**ACAD11 (Uncharacterized protein), Cavia porcellus [H0W6P3]**

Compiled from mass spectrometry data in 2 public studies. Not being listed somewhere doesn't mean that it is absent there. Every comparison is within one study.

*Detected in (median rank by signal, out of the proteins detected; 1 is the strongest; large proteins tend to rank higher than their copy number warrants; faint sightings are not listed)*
* retina [no. 2500 of 6600 (1 study)]
* sclera [no. 3800 of 6100 (1 study)]

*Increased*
* aortic constriction plus isoproterenol heart failure vs sham control — left ventricle free wall of guinea pig hearts — 1.4x (n=4)